TG 18:2_20:5_20:5

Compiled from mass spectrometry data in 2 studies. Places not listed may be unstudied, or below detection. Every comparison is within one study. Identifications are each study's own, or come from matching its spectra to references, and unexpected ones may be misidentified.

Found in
- blood plasma (Mus musculus); 1 study
- blood plasma (Rattus norvegicus); 1 study

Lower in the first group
- after meal vs before meal, control low-fat diet, in blood plasma of rats fed a low-fat control diet: 4.8x (n=10)
- after meal vs before meal, high-fat diet, in blood plasma of rats fed a high-fat diet: 3.6x (n=10)
- high-fat diet vs low-fat control diet, before meal, in blood plasma of rats fed a high-fat diet vs blood plasma of rats fed a low-fat control diet: 3.7x (n=10)
- high-fat diet vs low-fat control diet, after meal, in blood plasma of rats fed a high-fat diet vs blood plasma of rats fed a low-fat control diet: 3x (n=10)